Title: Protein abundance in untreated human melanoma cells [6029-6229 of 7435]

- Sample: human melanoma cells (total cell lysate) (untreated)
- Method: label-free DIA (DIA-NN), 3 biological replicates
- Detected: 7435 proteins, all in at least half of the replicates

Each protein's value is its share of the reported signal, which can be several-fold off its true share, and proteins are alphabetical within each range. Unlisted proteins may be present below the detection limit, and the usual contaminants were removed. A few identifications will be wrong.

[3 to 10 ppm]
{"gene name": "ABCD1", "protein name": "ATP-binding cassette sub-family D member 1"}
{"gene name": "ACAA2", "protein name": "3-ketoacyl-CoA thiolase, mitochondrial"}
{"gene name": "ANKRD27", "protein name": "Ankyrin repeat domain-containing protein 27"}
{"gene name": "AP1AR", "protein name": "AP-1 complex-associated regulatory protein"}
{"gene name": "APOL1", "protein name": "Apolipoprotein L1"}
{"gene name": "APOL3", "protein name": "Apolipoprotein L3"}
{"gene name": "ARG2", "protein name": "Arginase-2, mitochondrial"}
{"gene name": "ARHGAP24", "protein name": "Rho GTPase-activating protein 24"}
{"gene name": "BCAR3", "protein name": "Breast cancer anti-estrogen resistance protein 3"}
{"gene name": "BCL2L12", "protein name": "Bcl-2-like protein 12"}
{"gene name": "BLTP2", "protein name": "Bridge-like lipid transfer protein family member 2"}
{"gene name": "BRCA1", "protein name": "Breast cancer type 1 susceptibility protein"}
{"gene name": "C18orf21", "protein name": "UPF0711 protein C18orf21"}
{"gene name": "C1QTNF6", "protein name": "Complement C1q tumor necrosis factor-related protein 6"}
{"gene name": "C2orf69", "protein name": "Mitochondrial protein C2orf69"}
{"gene name": "CAPN5", "protein name": "Calpain-5"}
{"gene name": "CBX6", "protein name": "Chromobox protein homolog 6"}
{"gene name": "CCDC82", "protein name": "Coiled-coil domain-containing protein 82"}
{"gene name": "CD82", "protein name": "CD82 antigen"}
{"gene name": "CDAN1", "protein name": "Codanin-1"}
{"gene name": "CDCA5", "protein name": "Sororin"}
{"gene name": "CDK19", "protein name": "Cyclin-dependent kinase 19"}
{"gene name": "CDKN2C", "protein name": "Cyclin-dependent kinase 4 inhibitor C"}
{"gene name": "CEBPZ", "protein name": "CCAAT/enhancer-binding protein zeta"}
{"gene name": "CENPB", "protein name": "Major centromere autoantigen B"}
{"gene name": "CENPF", "protein name": "Centromere protein F"}
{"gene name": "CEP55", "protein name": "Centrosomal protein of 55 kDa"}
{"gene name": "CERK", "protein name": "Ceramide kinase"}
{"gene name": "CHTOP", "protein name": "Chromatin target of PRMT1 protein"}
{"gene name": "CPS1", "protein name": "Carbamoyl-phosphate synthase [ammonia], mitochondrial"}
{"gene name": "CTTNBP2", "protein name": "Cortactin-binding protein 2"}
{"gene name": "CUEDC2", "protein name": "CUE domain-containing protein 2"}
{"gene name": "CYTH1", "protein name": "Cytohesin-1"}
{"gene name": "DDHD2", "protein name": "Triacylglycerol hydrolase DDHD2"}
{"gene name": "DENND1A", "protein name": "DENN domain-containing protein 1A"}
{"gene name": "DENND2B", "protein name": "DENN domain-containing protein 2B"}
{"gene name": "DHX58", "protein name": "ATP-dependent RNA helicase DHX58"}
{"gene name": "DNAJA3", "protein name": "DnaJ homolog subfamily A member 3, mitochondrial"}
{"gene name": "DNAJA4", "protein name": "DnaJ homolog subfamily A member 4"}
{"gene name": "DNAJB2", "protein name": "DnaJ homolog subfamily B member 2"}
{"gene name": "DNAJC16", "protein name": "DnaJ homolog subfamily C member 16"}
{"gene name": "EMP3", "protein name": "Epithelial membrane protein 3"}
{"gene name": "EXD2", "protein name": "Exonuclease 3'-5' domain-containing protein 2"}
{"gene name": "FADS3", "protein name": "Fatty acid desaturase 3"}
{"gene name": "FAM118A", "protein name": "Protein FAM118A"}
{"gene name": "FAM98C", "protein name": "Protein FAM98C"}
{"gene name": "FBXO21", "protein name": "F-box only protein 21"}
{"gene name": "FGD1", "protein name": "FYVE, RhoGEF and PH domain-containing protein 1"}
{"gene name": "FKRP", "protein name": "Ribitol 5-phosphate transferase FKRP"}
{"gene name": "FSAF1", "protein name": "40S small subunit processome assembly factor 1"}
{"gene name": "GAL3ST4", "protein name": "Galactose-3-O-sulfotransferase 4"}
{"gene name": "GDPD5", "protein name": "Glycerophosphodiester phosphodiesterase domain-containing protein 5"}
{"gene name": "GLCE", "protein name": "D-glucuronyl C5-epimerase"}
{"gene name": "GNA14/GNA11", "protein name": "Guanine nucleotide-binding protein subunit alpha-14"}
{"gene name": "GPAT3", "protein name": "Glycerol-3-phosphate acyltransferase 3"}
{"gene name": "GPR108", "protein name": "Protein GPR108"}
{"gene name": "GPR180", "protein name": "Integral membrane protein GPR180"}
{"gene name": "HAUS4", "protein name": "HAUS augmin-like complex subunit 4"}
{"gene name": "HDDC3", "protein name": "Guanosine-3',5'-bis(diphosphate) 3'-pyrophosphohydrolase MESH1"}
{"gene name": "HGSNAT", "protein name": "Heparan-alpha-glucosaminide N-acetyltransferase"}
{"gene name": "HMBOX1", "protein name": "Homeobox-containing protein 1"}
{"gene name": "HMOX2", "protein name": "Heme oxygenase 2"}
{"gene name": "HOMER1", "protein name": "Homer protein homolog 1"}
{"gene name": "HPS4", "protein name": "BLOC-3 complex member HPS4"}
{"gene name": "HRAS", "protein name": "GTPase HRas"}
{"gene name": "IFI30", "protein name": "Gamma-interferon-inducible lysosomal thiol reductase"}
{"gene name": "ITPKB", "protein name": "Inositol-trisphosphate 3-kinase B"}
{"gene name": "ITPRIP", "protein name": "Inositol 1,4,5-trisphosphate receptor-interacting protein"}
{"gene name": "ITSN1", "protein name": "Intersectin-1"}
{"gene name": "JADE2", "protein name": "E3 ubiquitin-protein ligase Jade-2"}
{"gene name": "JAK2", "protein name": "Tyrosine-protein kinase JAK2"}
{"gene name": "JUND", "protein name": "Transcription factor JunD"}
{"gene name": "KAT5", "protein name": "Histone acetyltransferase KAT5"}
{"gene name": "KYAT1", "protein name": "Kynurenine--oxoglutarate transaminase 1"}
{"gene name": "L3HYPDH", "protein name": "Trans-3-hydroxy-L-proline dehydratase"}
{"gene name": "LACC1", "protein name": "Purine nucleoside phosphorylase LACC1"}
{"gene name": "LDLRAP1", "protein name": "Low density lipoprotein receptor adapter protein 1"}
{"gene name": "LEPROT", "protein name": "Leptin receptor gene-related protein"}
{"gene name": "LETM1", "protein name": "Mitochondrial proton/calcium exchanger protein"}
{"gene name": "LONP2", "protein name": "Lon protease homolog 2, peroxisomal"}
{"gene name": "LPGAT1", "protein name": "Acyl-CoA:lysophosphatidylglycerol acyltransferase 1"}
{"gene name": "LPIN3", "protein name": "Phosphatidate phosphatase LPIN3"}
{"gene name": "LRRC14", "protein name": "Leucine-rich repeat-containing protein 14"}
{"gene name": "MACO1", "protein name": "Macoilin"}
{"gene name": "MAGEA2/MAGEA3/MAGEA6", "protein name": "Melanoma-associated antigen 2"}
{"gene name": "MAP2K7", "protein name": "Dual specificity mitogen-activated protein kinase kinase 7"}
{"gene name": "MAP4K2", "protein name": "Mitogen-activated protein kinase kinase kinase kinase 2"}
{"gene name": "MATN2", "protein name": "Matrilin-2"}
{"gene name": "MBP", "protein name": "Myelin basic protein"}
{"gene name": "MCL1", "protein name": "Induced myeloid leukemia cell differentiation protein Mcl-1"}
{"gene name": "MDFIC", "protein name": "MyoD family inhibitor domain-containing protein"}
{"gene name": "MDN1", "protein name": "Midasin"}
{"gene name": "MED30", "protein name": "Mediator of RNA polymerase II transcription subunit 30"}
{"gene name": "MEGF10", "protein name": "Multiple epidermal growth factor-like domains protein 10"}
{"gene name": "MEGF9", "protein name": "Multiple epidermal growth factor-like domains protein 9"}
{"gene name": "MEN1", "protein name": "Menin"}
{"gene name": "MFAP1", "protein name": "Microfibrillar-associated protein 1"}
{"gene name": "MLPH", "protein name": "Melanophilin"}
{"gene name": "MLXIP", "protein name": "MLX-interacting protein"}
{"gene name": "MMGT1", "protein name": "ER membrane protein complex subunit 5"}
{"gene name": "MMP17", "protein name": "Matrix metalloproteinase-17"}
{"gene name": "MRPL15", "protein name": "Large ribosomal subunit protein uL15m"}
{"gene name": "MRPL28", "protein name": "Large ribosomal subunit protein bL28m"}
{"gene name": "MRPS15", "protein name": "Small ribosomal subunit protein uS15m"}
{"gene name": "MVB12B", "protein name": "Multivesicular body subunit 12B"}
{"gene name": "MYOC", "protein name": "Myocilin"}
{"gene name": "MYSM1", "protein name": "Deubiquitinase MYSM1"}
{"gene name": "NBR1", "protein name": "Next to BRCA1 gene 1 protein"}
{"gene name": "NDUFA5", "protein name": "NADH dehydrogenase [ubiquinone] 1 alpha subcomplex subunit 5"}
{"gene name": "NDUFS6", "protein name": "NADH dehydrogenase [ubiquinone] iron-sulfur protein 6, mitochondrial"}
{"gene name": "NOMO2", "protein name": "BOS complex subunit NOMO2"}
{"gene name": "NSMCE1", "protein name": "Non-structural maintenance of chromosomes element 1 homolog"}
{"gene name": "OSBPL6", "protein name": "Oxysterol-binding protein-related protein 6"}
{"gene name": "PDK1", "protein name": "[Pyruvate dehydrogenase (acetyl-transferring)] kinase isozyme 1, mitochondrial"}
{"gene name": "PDP2", "protein name": "[Pyruvate dehydrogenase [acetyl-transferring]]-phosphatase 2, mitochondrial"}
{"gene name": "PEX3", "protein name": "Peroxisomal biogenesis factor 3"}
{"gene name": "PEX6", "protein name": "Peroxisomal ATPase PEX6"}
{"gene name": "PHF21A", "protein name": "PHD finger protein 21A"}
{"gene name": "PIK3C2B", "protein name": "Phosphatidylinositol 4-phosphate 3-kinase C2 domain-containing subunit beta"}
{"gene name": "PKLR", "protein name": "Pyruvate kinase PKLR"}
{"gene name": "PLBD1", "protein name": "Phospholipase B-like 1"}
{"gene name": "PLXND1", "protein name": "Plexin-D1"}
{"gene name": "PNISR", "protein name": "Arginine/serine-rich protein PNISR"}
{"gene name": "PNKD", "protein name": "Probable thioesterase PNKD"}
{"gene name": "PPP2R1B", "protein name": "Serine/threonine-protein phosphatase 2A 65 kDa regulatory subunit A beta isoform"}
{"gene name": "PRELID1", "protein name": "PRELI domain-containing protein 1, mitochondrial"}
{"gene name": "PRKRIP1", "protein name": "PRKR-interacting protein 1"}
{"gene name": "PRORP", "protein name": "Mitochondrial ribonuclease P catalytic subunit"}
{"gene name": "PRPF18", "protein name": "Pre-mRNA-splicing factor 18"}
{"gene name": "PTPRG", "protein name": "Receptor-type tyrosine-protein phosphatase gamma"}
{"gene name": "PUS10", "protein name": "tRNA pseudouridine synthase Pus10"}
{"gene name": "RAB2B", "protein name": "Ras-related protein Rab-2B"}
{"gene name": "RAB30", "protein name": "Ras-related protein Rab-30"}
{"gene name": "RALGAPA2", "protein name": "Ral GTPase-activating protein subunit alpha-2"}
{"gene name": "RANBP17", "protein name": "Ran-binding protein 17"}
{"gene name": "RASSF8", "protein name": "Ras association domain-containing protein 8"}
{"gene name": "RC3H1", "protein name": "Roquin-1"}
{"gene name": "RCAN1", "protein name": "Calcipressin-1"}
{"gene name": "RGS10", "protein name": "Regulator of G-protein signaling 10"}
{"gene name": "RMND5B", "protein name": "E3 ubiquitin-protein transferase RMND5B"}
{"gene name": "RTTN", "protein name": "Rotatin"}
{"gene name": "RUFY2", "protein name": "RUN and FYVE domain-containing protein 2"}
{"gene name": "S100A16", "protein name": "Protein S100-A16"}
{"gene name": "S100A2", "protein name": "Protein S100-A2"}
{"gene name": "SEMA3C", "protein name": "Semaphorin-3C"}
{"gene name": "SEPTIN5", "protein name": "Septin-5"}
{"gene name": "SESTD1", "protein name": "SEC14 domain and spectrin repeat-containing protein 1"}
{"gene name": "SGCB", "protein name": "Beta-sarcoglycan"}
{"gene name": "SH3BP5L", "protein name": "SH3 domain-binding protein 5-like"}
{"gene name": "SH3D19", "protein name": "SH3 domain-containing protein 19"}
{"gene name": "SHQ1", "protein name": "Protein SHQ1 homolog"}
{"gene name": "SINHCAF", "protein name": "SIN3-HDAC complex-associated factor"}
{"gene name": "SLC25A10", "protein name": "Mitochondrial dicarboxylate carrier"}
{"gene name": "SLC29A1", "protein name": "Equilibrative nucleoside transporter 1"}
{"gene name": "SLC39A3", "protein name": "Zinc transporter ZIP3"}
{"gene name": "SMYD4", "protein name": "Protein-lysine N-methyltransferase SMYD4"}
{"gene name": "SRD5A3", "protein name": "Polyprenal reductase"}
{"gene name": "SRSF10", "protein name": "Serine/arginine-rich splicing factor 10"}
{"gene name": "SRSF2", "protein name": "Serine/arginine-rich splicing factor 2"}
{"gene name": "STARD13", "protein name": "StAR-related lipid transfer protein 13"}
{"gene name": "STRADA", "protein name": "STE20-related kinase adapter protein alpha"}
{"gene name": "STX18", "protein name": "Syntaxin-18"}
{"gene name": "SYNPO", "protein name": "Synaptopodin"}
{"gene name": "SYT1", "protein name": "Synaptotagmin-1"}
{"gene name": "SYTL4", "protein name": "Synaptotagmin-like protein 4"}
{"gene name": "TADA2B", "protein name": "Transcriptional adapter 2-beta"}
{"gene name": "TAF4", "protein name": "Transcription initiation factor TFIID subunit 4"}
{"gene name": "TASOR", "protein name": "Protein TASOR"}
{"gene name": "TBC1D1", "protein name": "TBC1 domain family member 1"}
{"gene name": "TBC1D14", "protein name": "TBC1 domain family member 14"}
{"gene name": "TBL2", "protein name": "Transducin beta-like protein 2"}
{"gene name": "TENT4B", "protein name": "Terminal nucleotidyltransferase 4B"}
{"gene name": "TFPT", "protein name": "TCF3 fusion partner"}
{"gene name": "TMEM185B", "protein name": "Transmembrane protein 185B"}
{"gene name": "TMEM259", "protein name": "Membralin"}
{"gene name": "TMEM41B", "protein name": "Transmembrane protein 41B"}
{"gene name": "TMUB2", "protein name": "Transmembrane and ubiquitin-like domain-containing protein 2"}
{"gene name": "TNFAIP3", "protein name": "Tumor necrosis factor alpha-induced protein 3"}
{"gene name": "TNFRSF21", "protein name": "Tumor necrosis factor receptor superfamily member 21"}
{"gene name": "TOR3A", "protein name": "Torsin-3A"}
{"gene name": "TPRN", "protein name": "Taperin"}
{"gene name": "TRAF3IP1", "protein name": "TRAF3-interacting protein 1"}
{"gene name": "TRAF7", "protein name": "E3 ubiquitin-protein ligase TRAF7"}
{"gene name": "TRIM44", "protein name": "Tripartite motif-containing protein 44"}
{"gene name": "TRMT61B", "protein name": "tRNA (adenine(58)-N(1))-methyltransferase, mitochondrial"}
{"gene name": "TSC1", "protein name": "Hamartin"}
{"gene name": "UBE2J1", "protein name": "Ubiquitin-conjugating enzyme E2 J1"}
{"gene name": "UQCRH", "protein name": "Cytochrome b-c1 complex subunit 6, mitochondrial"}
{"gene name": "USP46", "protein name": "Ubiquitin carboxyl-terminal hydrolase 46"}
{"gene name": "UTP18", "protein name": "U3 small nucleolar RNA-associated protein 18 homolog"}
{"gene name": "UTP3", "protein name": "Something about silencing protein 10"}
{"gene name": "UTP6", "protein name": "U3 small nucleolar RNA-associated protein 6 homolog"}
{"gene name": "VARS2", "protein name": "Valine--tRNA ligase, mitochondrial"}
{"gene name": "WDR54", "protein name": "WD repeat-containing protein 54"}
{"gene name": "ZBTB10", "protein name": "Zinc finger and BTB domain-containing protein 10"}
{"gene name": "ZMYND8", "protein name": "MYND-type zinc finger-containing chromatin reader ZMYND8"}
{"gene name": "ZNF217", "protein name": "Zinc finger protein 217"}
{"gene name": "ZNF384", "protein name": "Zinc finger protein 384"}
{"gene name": "ZNF655", "protein name": "Zinc finger protein 655"}
{"gene name": "ZNF813", "protein name": "Zinc finger protein 813"}
{"gene name": "ZNG1B/ZNG1A", "protein name": "Zinc-regulated GTPase metalloprotein activator 1B"}